== lysA (Diaminopimelate decarboxylase), Bacteroides thetaiotaomicron ==

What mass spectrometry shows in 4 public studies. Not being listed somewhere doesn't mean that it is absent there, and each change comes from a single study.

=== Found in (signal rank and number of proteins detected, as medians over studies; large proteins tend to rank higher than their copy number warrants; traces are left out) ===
• cultured cells (Bacteroides thetaiotaomicron with Agathobacter rectalis) [#610 of 2000 (1 study)]
• cultured cells [#670 of 1900 (4 studies, 310 to 990)]

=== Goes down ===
• Bacteroides thetaiotaomicron VPI-5482 cultures in minimal medium; egg-white protein vs glucose as sole carbon source: 1.7× (n=3)
• Bacteroides thetaiotaomicron VPI-5482 cultures in minimal medium; mucin vs glucose as sole carbon source: 1.8× (n=3)
• Bacteroides thetaiotaomicron VPI-5482 cultures in minimal medium; soy protein vs glucose as sole carbon source: 1.9× (n=3)